# CL 36:2_36:3

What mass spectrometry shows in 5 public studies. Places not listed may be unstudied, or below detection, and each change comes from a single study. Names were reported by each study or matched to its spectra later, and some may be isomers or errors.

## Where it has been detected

  right ventricle (Ovis aries)  2 studies
  whole body (Haemonchus contortus)  1 study
  adrenal gland (Mus musculus)  1 study
  brain (Mus musculus)  1 study
  brown adipose tissue (Mus musculus)  1 study
  testis (Mus musculus)  1 study

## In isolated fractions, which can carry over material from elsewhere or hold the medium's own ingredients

  heart, mitochondria (Mus musculus)  1 study